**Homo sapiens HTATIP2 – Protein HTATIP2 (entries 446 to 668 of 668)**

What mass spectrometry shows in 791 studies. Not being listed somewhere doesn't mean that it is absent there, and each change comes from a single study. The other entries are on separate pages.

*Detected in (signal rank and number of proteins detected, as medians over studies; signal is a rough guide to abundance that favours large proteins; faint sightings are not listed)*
hESC-derived organoids | #3800 of 7200 (1 study)
prefrontal cortex | #4100 of 8500 (1 study)
lung endothelial cells | #4200 of 8500 (1 study)
KMS-34 cells | #3100 of 4700 (1 study)
MRC-5 cells (Homo sapiens with Simian adenovirus Y25 with Severe acute respiratory syndrome coronavirus 2) | #3500 of 5900 (1 study)
MRC-5 cells | #3500 of 5900 (1 study)
nasal epithelium ALI culture (Homo sapiens with Severe acute respiratory syndrome coronavirus 2) | #3000 of 4300 (1 study)
kidney tubules | #3200 of 5000 (1 study)
synovial fibroblasts | #3500 of 6000 (1 study)
SKM-1 cells | #3500 of 6000 (1 study)
A375R cells | #3500 of 5600 (1 study)
pelvis bone marrow | #3400 of 5500 (1 study)
H9 embryonic stem cells | #3100 of 4600 (1 study)
KURAMOCHI cells | #3300 of 5100 (1 study)
tumor | #3700 of 6200 (1 study)
HMy2.C1R cells | #4200 of 7700 (1 study)
germinal vesicle oocytes | #3700 of 6000 (1 study)
N/TERT keratinocytes | #3300 of 4700 (1 study)
exocrine pancreas parenchyma | #3600 of 5900 (1 study)
induced neurons | #4400 of 8700 (2 studies, 3000 to 5800)
RS4;11 cells | #3600 of 5800 (1 study)
kidney endothelial cells | #4400 of 8500 (1 study)
embryoid bodies | #4100 of 7200 (1 study)
BT-474 cells | #3600 of 5600 (3 studies, 2800 to 3900)
Flp-In T-REx 293 cells | #4400 of 8300 (1 study)
myocardium | #3800 of 6000 (1 study)
DKFZ-BT66 cells | #3700 of 5700 (1 study)
iPSC-derived cardiac cells | #4100 of 6800 (1 study)
temporal cortex | #3600 of 5300 (1 study)
left ventricle | #3900 of 6200 (3 studies, 3100 to 4100)
Kasumi-1 cells | #3900 of 5900 (1 study)
SK-BR-3 cells | #3800 of 5600 (1 study)
mammary xenograft tumor (Homo sapiens with Mus musculus) | #4600 of 8100 (1 study)
glioblastoma | #4100 of 6400 (3 studies, 960 to 4300)
articular chondrocytes | #4400 of 7200 (1 study)
LPS141 cells | #4700 of 8200 (1 study)
cultured adipocytes | #4000 of 6000 (1 study)
PL-21 cells | #4000 of 5700 (1 study)
iPSC-derived midbrain progenitor cells | #4400 of 6700 (1 study)
brain endothelial cells | #5000 of 8500 (1 study)

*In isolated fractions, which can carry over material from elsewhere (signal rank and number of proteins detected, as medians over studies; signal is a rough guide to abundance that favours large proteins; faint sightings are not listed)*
THP-1 macrophages, lipid droplets | #180 of 1600 (1 study)
K562 cells, lysosomal insoluble fraction | #290 of 3600 (1 study)
SUM159PT cells, lipid droplets | #130 of 620 (1 study)
brain white matter, myelin | #470 of 4600 (1 study)
K562 cells, lysosomes | #430 of 3700 (1 study)
K562 cells, NP-40-soluble fraction | #570 of 5400 (1 study)
HEK293T cells, REEP5-positive ER membrane vesicles | #520 of 3700 (1 study)
PANC-1 cells, extracellular vesicles | #520 of 2500 (1 study)
A549 cells, late endosomes (Homo sapiens with Influenza A virus) | #970 of 7200 (1 study)
P493-6 cells, membranes | #630 of 2700 (1 study)
K562 cells, mitochondria soluble fraction | #570 of 2200 (1 study)
induced pluripotent stem cells, mitochondria-enriched membranes | #740 of 3300 (1 study)
A549 cells, early endosomes (Homo sapiens with Influenza A virus) | #1100 of 7400 (1 study)
seminal plasma, extracellular vesicles | #620 of 2200 (1 study)
U2OS cells, mitochondrial membranes | #860 of 3600 (1 study)
Caco-2 cells, membranes | #750 of 2600 (1 study)
liver, microsomes | #920 of 3800 (1 study)
U2OS cells, mitochondria-enriched membranes | #1000 of 3900 (1 study)
K562 cells, mitochondria | #930 of 3100 (1 study)
HEK293 cells, mitochondria | #1400 of 7000 (2 studies, 1000 to 1800)
fibroblasts, organelles (Homo sapiens with Murine respirovirus) | #1600 of 6700 (1 study)
HCT116 cells, nucleus | #1400 of 4700 (1 study)
fibroblasts, organelles | #1700 of 6700 (1 study)
engineered vascular tissue, ECM-enriched extract (guanidine) | #2000 of 7800 (1 study)
engineered vascular tissue, soluble extract | #2200 of 8100 (1 study)

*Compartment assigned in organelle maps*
endoplasmic reticulum (UniProt gives cytoplasm) | MRC-5 cells, HEK293 cells, U2OS cells, THP-1 cells, A549 cells
lysosome (UniProt gives cytoplasm) | MRC-5 cells, fibroblasts

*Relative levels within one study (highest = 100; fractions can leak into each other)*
esophagus cancer cell lines 100, upper aerodigestive tract cancer cell lines 96, pancreas cancer cell lines 91, kidney cancer cell lines 89, down to soft tissue cancer cell lines 7
BT-20 cells 100, MCF7 cells 87, T47D cells 74, MDA-MB-157 cells 67, down to CAL-51 cells 35
hepatocytes 100, Kupffer cells 21, liver sinusoidal endothelial cells 18, hepatic stellate cells 12
induced pluripotent stem cells 100, foreskin fibroblasts 62, embryoid bodies 33
HT-29 cells 100, induced pluripotent stem cells 39, RKO cells 36
embryonic stem cells 100, foreskin fibroblasts 75, embryoid bodies 42
A-498 cells 100, Caki-2 cells 98, Caki-1 cells 42, ACHN cells 37, down to ECRF24 cells 19
MM1 cells 100, ML-2 cells 65, OCI-AML5 cells 62, Mono-Mac-6 cells 60, down to PLB-985 cells 10
SK-MEL-3 cells 100, G-361 cells 59, SK-MEL-1 cells 42, RPMI-7951 cells 35, down to SH-4 cells 9
Kasumi-10 cells 100, SEM cells 86, COG-LL-394h cells 65, COG-LL-356h cells 63, down to 697 cells 13
SU.86.86 cells 100, TT cells 28, COR-L24 cells 16, KYSE-270 cells 16
Caco-2 cells membranes 100, PNT2 cells membranes 28, SK-BR-3 cells membranes 23
NUGC cells 100
CAL-33 cells 100, SK-N-AS cells 94, HEK293T cells 34
U2OS cells 100, HCT116 cells 57, HEK293T cells 23, RPE1 cells 5
HuH-1 cells 100, PLC/PRF/5 cells 44, SNU-387 cells 40, Hep3B cells 16, down to HepG2 cells 1
K562 cells 100, MCF7 cells 94, A431 cells 84, NCI-H1975 cells 74, down to NCI-H2030 cells 7
AsPC-1 cells 100, HPAC cells 74, Panc 10.05 cells 51, MIA PaCa-2 cells 49, down to PANC-1 cells 34
A549 cells 100, K562 cells 34, MCF7 cells 33, U2OS cells 30, down to Jurkat cells 1
HuH-1 cells 100, PLC/PRF/5 cells 44, SNU-387 cells 39, Hep3B cells 16, down to HepG2 cells 1
NCI-H1437 cells culture medium 100, NCI-H1975 cells culture medium 51, NCI-H23 cells culture medium 13
GIN28 cells 100, GIN8 cells 91, GIN31 cells 35
GIN8 cells membranes 100, GIN28 cells membranes 95, GIN31 cells membranes 42, astrocytes membranes 31
CaOV3 cells 100, SK-OV-3 cells 57, NIH:OVCAR-3 cells 56, ES-2 cells 47, down to OVSAHO cells 16
gastric tumor tissue 100, gastric tumor stroma 34, gastric tumor tissue immune cells 23
NOMO-1 cells 100, K562 cells 95, MOLM-16 cells 21
fractions of HEK293T cells: REEP5-positive ER membrane vesicles 100, microsomes 21, whole 10
fractions of HEK293T cells: SEC61b-positive ER membrane vesicles 100, microsomes 26, whole 19
fractions of MDA-MB-231 cells: motile vesicles 100, blebbisomes 65, large extracellular vesicles 58, small extracellular vesicles 37

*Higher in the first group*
6 Gy irradiation (48 h) vs untreated, in PBRM1 knockout cells — human 1BR3-hTERT immortalized fibroblasts — 1.4x (n=2)
auranofin vs untreated control — human A375 melanoma cells — 2.2x (n=3)
riboflavin-deficient vs 1 µM riboflavin medium, 144 h — human A375 melanoma cells — 1.6x (n=5)
adrenocortical tumour vs normal adrenal tissue — adrenal gland tissue from children — 2x (n=32)
triple-negative breast tumor vs matched adjacent non-tumor tissue — surgically resected breast tissue from patients with triple-negative breast cancer — 1.6x (n=9)
hESC-macrophage engraftment vs no macrophages, day 3 — engineered cardiac microtissues from human embryonic stem cell-derived cardiomyocytes and fibroblasts — 1.8x (n=7)
differentiated cells vs stem cells — differentiated epithelial cells of human colon organoids grown in vitro vs stem cells of human colon organoids grown in vitro — 1.6x (n=3)
covalent PIN1 inhibitor CL41 vs DMSO — cultured human cells — 1.7x (n=2)
covalent PIN1 inhibitor CL71 vs DMSO — cultured human cells — 1.7x (n=2)
covalent PIN1 inhibitor CL74 vs DMSO — cultured human cells — 1.5x (n=2)
STM METTL3 inhibitor vs DMSO — cultured human cells — 1.4x (n=4)
Barrett's esophagus vs normal esophagus — esophageal biopsies from humans — 2.4x (n=5)
neoplastic parenchyma vs histologically healthy acinar parenchyma — microdissected parenchymal regions of pancreas from pancreatic ductal adenocarcinoma patients — 4.3x (n=9)
invasive carcinoma vs FOXJ1-negative epithelium — laser-microdissected epithelial cells from human fallopian tube lesions and high-grade serous carcinoma — 1.6x (n=6)
CSC-enriched spheroids in serum-free 3D culture vs adherent parental cells in serum-containing medium — human HCT116 colorectal cancer cells — 2.3x (n=3)
SDHA knockout vs control — human HEK293 cells — 1.6x (n=3)
chronic heat stress 39 °C for 4 days vs 37 °C, wild type — human HEK293T cells — 1.5x (n=3)
chronic heat stress 39 °C for 4 days vs 37 °C, Hsp90α knockout — human HEK293T cells — 1.5x (n=3)
chronic heat stress 39 °C for 4 days vs 37 °C, Hsp90β knockout — human HEK293T cells — 1.7x (n=3)
NDUFB10 knockout vs wild type — human HEK293T cells — 1.6x (n=3)
MG132 vs DMSO in complete medium — human HEK293T cells — 2.7x (n=4)
14 days on 3D PDMS scaffolds vs day 0 — CD34-positive hematopoietic stem cells from mobilized peripheral blood of healthy donors, expanded in vitro — 1.7x (n=4)
day 12 of HC3X differentiation vs day 0 undifferentiated — human induced pluripotent stem cells undergoing hepatogenic differentiation — 1.6x (n=4)
HCMV infection (48 h) vs mock, in wild-type cells — human HFF-1 foreskin fibroblasts — 2x (n=4)
HCMV infection (72 h) vs mock, in wild-type cells — human HFF-1 foreskin fibroblasts — 1.9x (n=4)
HCMV infection (48 h) vs mock, in ZAP knockout cells — human HFF-1 foreskin fibroblasts — 1.8x (n=4)
HCMV infection (72 h) vs mock, in ZAP knockout cells — human HFF-1 foreskin fibroblasts — 2.2x (n=4)
day 7 vs day 0 of differentiation — human imBMEP-A immortalized bone marrow erythroid progenitor cells — 3.5x (n=8)
replicative senescent vs proliferative — NP-40-insoluble fraction of human IMR90 lung fibroblasts — 1.7x (n=4)
replicative senescent vs proliferative, both ATP-supplemented — NP-40-insoluble fraction of human IMR90 lung fibroblasts — 1.7x (n=4)
replicative senescent vs proliferative — NP-40-soluble fraction of human IMR90 lung fibroblasts — 1.6x (n=4)
replicative senescent vs proliferative, both ATP-supplemented — NP-40-soluble fraction of human IMR90 lung fibroblasts — 1.7x (n=4)
replicative senescent vs proliferative — total lysate of human IMR90 lung fibroblasts — 1.7x (n=4)
hydrogen peroxide (2 h, lysed 24 h later) vs untreated — proliferative early-passage human IMR90 lung fibroblasts — 1.7x (n=3)
replicative senescence vs proliferative cells — human IMR90 lung fibroblasts — 1.7x (n=4)
replicative senescence vs proliferative — human IMR90 lung fibroblasts — 1.8x (n=4)
replicative senescence vs proliferative, both treated with 8 uM Bortezomib for 4 h — human IMR90 lung fibroblasts — 1.7x (n=4)
induced hepatocytes vs iPSCs, both control — induced hepatocytes differentiated from human iPSCs in culture vs human induced pluripotent stem cells — 3.6x (n=5)
day 17 of differentiation vs day 0 — human induced pluripotent stem cells differentiated into keratinocytes in culture — 1.5x (n=5)
day 7 of differentiation vs day 0 iPSCs — human Ff-I01 iPSCs differentiated into hepatocyte-like cells in 2D culture — 1.7x (n=3)
day 9 of differentiation vs day 0 iPSCs — human Ff-I01 iPSCs differentiated into hepatocyte-like cells in 2D culture — 1.7x (n=3)
day 11 of differentiation vs day 0 iPSCs — human Ff-I01 iPSCs differentiated into hepatocyte-like cells in 2D culture — 1.7x (n=3)
day 13 of differentiation vs day 0 iPSCs — human Ff-I01 iPSCs differentiated into hepatocyte-like cells in 2D culture — 2.2x (n=3); this study has 2 more such comparisons
basal-out suspension culture vs Matrigel culture, both in differentiation medium for 6 days — human jejunal enteroids derived from adult stem cells — 4.6x (n=4)
apical-out suspension culture vs Matrigel culture, both in differentiation medium for 6 days — human jejunal enteroids derived from adult stem cells — 6.6x (n=4)
hepatocellular carcinoma tumor vs adjacent non-tumor tissue — liver tissue from patients with hepatocellular carcinoma — 1.7x (n=124)
hepatocellular carcinoma vs intrahepatic cholangiocarcinoma on normal liver — fresh-frozen tumour tissue from patients with liver or bile duct cancers — 3x (n=6)
hepatocellular carcinoma tumor vs adjacent non-tumorous liver — immune cell-depleted cell pellets (tumor, hepatocyte and stromal cells) from liver tissue of patients with hepatocellular carcinoma — 1.9x (n=29)
CL1-5 cell line vs CL1-0 cell line — membrane proteins from human lung adenocarcinoma cell lines — 2.7x (n=3)
A-83-01 vs no inhibitor, both with TGFb — human LX2 hepatic stellate cells — 1.5x (n=3)
100 nM crenolanib vs DMSO control — extracellular vesicles secreted by human MOLM-14 acute myeloid leukemia cells — 1.8x (n=3)
10 nM crenolanib plus 50 nM HPI-1 vs DMSO control — extracellular vesicles secreted by human MOLM-14 acute myeloid leukemia cells — 1.4x (n=3)
LPS (100 ng/ml, 4 h) vs unstimulated — CD14+ monocytes purified from human peripheral blood and cultured 4 h in RPMI with 5% FCS — 12x (n=5)
interferon gamma (M1 polarisation) vs M-CSF-only control — surface proteins of human monocyte-derived macrophages differentiated in culture from CD14+ blood monocytes — 2.1x (n=2)
pancreatic ductal adenocarcinoma vs normal — formalin-fixed paraffin-embedded pancreas tissue from people — 2.4x (n=9)
day 59 duct-like organoids vs day 13 pancreatic progenitors — pancreatic cells differentiated in vitro from human embryonic stem cell line HUES8 — 2.2x (n=3)
vemurafenib-resistant vs vemurafenib-sensitive parental cells — human RKO colon carcinoma cells — 1.8x (n=7)
10 µM TBBPA vs DMSO (8 days) — in vitro differentiated human SGBS adipocytes — 1.6x (n=4)
CDS2 knockout vs control sgRNA — human SK-MEL-2 melanoma cells — 1.5x (n=4)
500 nM decitabine vs untreated — human SKOV3-IP1 ovarian cancer cells — 1.5x (n=3)
PMA-differentiated M0 macrophages vs undifferentiated THP-1 monocytes — PMA-differentiated human THP-1 macrophages vs human THP-1 cells — 1.5x (n=3)
TBXT-inhibiting DARPin D4 vs control DARPin E3_5, both with non-targeting sgRNA — human UM-Chor1 chordoma cells expressing Cas9 — 1.8x (n=3)

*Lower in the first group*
22Rv1 prostate cancer cells vs benign RWPE-1 cells, both in MEM — human 22Rv1 prostate cancer cells vs human RWPE-1 benign prostate epithelial cells — 8.6x (n=3)
thalidomide-degrader-resistant vs parental — human A1847 ovarian cancer cells — 1.9x (n=4)
doxycycline-induced EWSR1-FLI1 knockdown vs untreated — human A673 Ewing sarcoma cells with doxycycline-inducible EWSR1-FLI1 shRNA — 1.6x (n=3)
TGS1 knockdown vs control shRNA — human acute myeloid leukaemia cells — 1.6x (n=3)
cortical organoids (IDMA medium) vs undifferentiated iPSCs — 10-week cortical organoids differentiated from human induced pluripotent stem cells vs human induced pluripotent stem cells (UCLiOO017-A-1 line) — quantified only in iPSC (n=3)
Torin vs DMSO — cultured human cells (FamC set) — 1.4x (n=4)
Torin vs DMSO — cultured human cells (FamB set) — 1.3x (n=4)
embryoid bodies vs iPSCs — embryoid bodies differentiated from human hi12 iPSCs vs human hi12 induced pluripotent stem cells — 3x (n=3)
embryoid body differentiation vs undifferentiated stem cells — embryoid bodies differentiated from human H9 embryonic stem cells vs human H9 embryonic stem cells — 2.4x (n=3)
Alzheimer's disease (Braak 4-6) vs non-demented controls (Braak 0-3) — frontal cortex tissue homogenates from human donors — 1.8x (n=30)
cerebral amyloid angiopathy vs non-demented controls (Braak 0-3) — frontal cortex tissue homogenates from human donors — 1.5x (n=5)
HNF4A DNA-binding domain deletion vs wild type, at day 9 — hepatic progenitor cells (day 9 of differentiation) derived from human embryonic stem cells — 1.5x (n=4)
HNF4A DNA-binding domain deletion vs wild type, at day 16 — immature hepatocytes (day 16 of differentiation) derived from human embryonic stem cells — 1.8x (n=4)
25 µM mitragynine (24 h) vs DMSO vehicle — human HT-29 colorectal adenocarcinoma cells — 1.7x (n=5)
Ngn2-induced neurons (18 days) vs hiPSCs — human hiPSC-derived Ngn2-induced neurons vs human hiPSCs — 2.2x (n=2)
day 1 vs day 0 of neuronal differentiation — H9 human embryonic stem cells differentiating into induced neurons by NGN2 induction — 1.9x (n=2)
day 2 vs day 0 of neuronal differentiation — H9 human embryonic stem cells differentiating into induced neurons by NGN2 induction — 2.3x (n=2)
day 4 vs day 0 of neuronal differentiation — H9 human embryonic stem cells differentiating into induced neurons by NGN2 induction — 5.6x (n=2)
day 6 vs day 0 of neuronal differentiation — H9 human embryonic stem cells differentiating into induced neurons by NGN2 induction — 9x (n=2); this study has 3 more such comparisons
day 7 of neuronal induction vs undifferentiated iPSCs — human iPSC-derived cells carrying doxycycline-inducible NGN2, cultured feeder-free — 2.5x (n=3)
day 14 of neuronal induction vs undifferentiated iPSCs — human iPSC-derived cells carrying doxycycline-inducible NGN2, cultured feeder-free — 2.6x (n=3)
iPSC 201B7 vs parental dermal fibroblasts — human induced pluripotent stem cells 201B7 vs human dermal fibroblasts HDF1388 in culture — quantified only in Fibroblasts (n=3)
day 60 vs day 5 of maturation, wild type — human iPSC-derived cardiomyocytes — 7.6x (n=3)
passage 0 vs day 17 of differentiation — human induced pluripotent stem cells differentiated into keratinocytes in culture — 1.6x (n=5)
day 3 of neuronal differentiation vs undifferentiated iPSCs — human KOLF2.1J iPSCs differentiated into neurons in culture — 4000x (n=5)
day 5 vs day 0 of doxycycline-induced NGN3 differentiation — human NGN3-inducible iPSC-derived neurons (NGN3m line) differentiated in culture — 2.1x (n=3)
LNCaP prostate cancer cells vs benign RWPE-1 cells, both in MEM — human LNCaP prostate cancer cells vs human RWPE-1 benign prostate epithelial cells — quantified only in RWPE-1 MEM (n=3)
human plasma-like medium vs conventional DMEM, both in 2D culture — human MCF-7 breast cancer cells — 1.6x (n=4)
pancreatoblastoma vs normal — formalin-fixed paraffin-embedded pancreas tissue from people — 2.1x (n=9)
PC3 prostate cancer cells vs benign RWPE-1 cells, both in MEM — human PC3 prostate cancer cells vs human RWPE-1 benign prostate epithelial cells — 3.1x (n=3)
day 3 vs day 0 of neuronal induction, 2D culture — human ReNcell neural stem cells differentiated into neurons — 1.7x (n=2)
day 8 vs day 0 of neuronal induction, 2D culture — human ReNcell neural stem cells differentiated into neurons — 1.5x (n=2)
day 18 vs day 0 of neuronal induction, 2D culture — human ReNcell neural stem cells differentiated into neurons — 1.8x (n=2)
day 18 vs day 0 of neuronal induction, 3D culture — human ReNcell neural stem cells differentiated into neurons — 1.3x (n=2)
4 days vs 0 min of differentiation — human pluripotent stem cells differentiating into cerebral organoids — 1.9x (n=4)
8 days vs 0 min of differentiation — human pluripotent stem cells differentiating into cerebral organoids — 2.3x (n=4)
MS chronic inactive lesion vs control white matter — laser-microdissected formalin-fixed post-mortem human brain tissue — quantified only in control white matter (n=3)

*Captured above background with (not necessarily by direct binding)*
HA-SARS-CoV ORF9b pull-down vs control pull-down — anti-HA pull-downs from human A549 cells expressing HA-tagged viral proteins — 4x (n=4)
calnexin-HA pull-down vs untagged-cell pull-down, mock-infected — anti-HA pull-downs of ER-enriched post-mitochondrial fractions from human A549 cells — 3.2x (n=6)
x-alk-TA probe with UV vs without UV — neutravidin pull-downs of clicked probe-labeled proteins from human epithelial cancer cells — 2.5x (n=4)
SFB-FAM134B pull-down vs SFB-empty pull-down, both with non-targeting siRNA — pull-downs of SFB-tagged proteins from human HEK293T cells — 2.7x (n=3)
His-VHHp62 pull-down vs beads without VHHp62 — anti-His magnetic bead pull-downs from lysates of human Huh7 cells — 3.7x (n=3)
TLR7 probe vs IgG control — streptavidin pull-downs of cell-surface proximity-labelled human MEL562 melanoma cells — 13x (n=3)
673A-Ald probe pull-down vs DMSO no-probe control — streptavidin pull-downs from human cells with doxycycline-induced NRAS Q61R expression after 14 days of senescence induction — 2.7x (n=4)

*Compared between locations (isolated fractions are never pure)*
membrane/organelle fraction vs cytosol, resting cells — Homo sapiens CD4+ T cells — 4.6x higher (n=3)
cultured fibroblasts vs cultured keratinocytes — Homo sapiens — 2.6x higher (n=5)
exomeres vs extracellular vesicle pellet, 2D culture — conditioned medium of human DiFi colorectal cancer cells — 3.5x lower (n=3)
supermeres vs extracellular vesicle pellet, 2D culture — conditioned medium of human DiFi colorectal cancer cells — 11x lower (n=3)
fibroblasts vs iPSCs — Homo sapiens — 1.6x lower (n=3)
foreskin fibroblasts vs H9 embryonic stem cells — Homo sapiens — 1.3x lower (n=3)
tumor cell regions vs cancer-associated fibroblast regions — Homo sapiens — 2.9x higher (n=3)
HCT116 vs HCT15 cells, both with BSA vehicle — Homo sapiens — 2.1x lower (n=6)
microsomes vs cell lysate — human HEK293T cells expressing cleavable epitope-tagged REEP5 — 1.9x higher (n=3)
hepatic stellate cells vs hepatocytes — Homo sapiens — 6.8x lower (n=3)
HepG2 cells vs PH5CH hepatocytes — Homo sapiens — 26x lower (n=3)
HLE cells vs PH5CH hepatocytes — Homo sapiens — 2.9x lower (n=3)
HT-29 cells vs iPSCs — Homo sapiens — 2.5x higher (n=3)
KURAMOCHI vs NIHOVCAR3 cells — Homo sapiens — 2.7x lower (n=6)
KURAMOCHI vs CAOV3 cells — Homo sapiens — 4.7x lower (n=6)
liver sinusoidal endothelial cells vs hepatocytes — Homo sapiens — 5.4x lower (n=3)
MCF-7 vs HEK293 cells — Homo sapiens — 5.9x higher (n=3)
MoVes vs small EVs — extracellular vesicles from human MDA-MB-231 breast cancer cells — 2.8x higher (n=3)
ductal organoids vs exocrine tissue — Homo sapiens — 2.6x higher (n=2)
stroma vs tumor epithelium — Homo sapiens — 4.4x lower (n=15)
fibroblast-like synoviocytes vs mesenchymal stromal cells — Homo sapiens — 1.9x higher (n=5)